**Gallus gallus WDR76 (WD repeat-containing protein 76)**

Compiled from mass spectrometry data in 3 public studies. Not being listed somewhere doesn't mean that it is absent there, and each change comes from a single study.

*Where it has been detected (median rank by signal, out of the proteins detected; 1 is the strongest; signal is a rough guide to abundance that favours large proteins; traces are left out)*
- midbrain: #2600 of 5800 (1 study)

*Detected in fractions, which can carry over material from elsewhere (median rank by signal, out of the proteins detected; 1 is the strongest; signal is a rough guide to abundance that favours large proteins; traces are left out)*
- DT40 cells, chromatin: #960 of 4200 (1 study)

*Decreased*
- chondrogenic micromass cultures from chicken embryonic limb bud chondroprogenitor cells | day 6 vs day 1 of chondrogenic culture | 1.9-fold (n=3)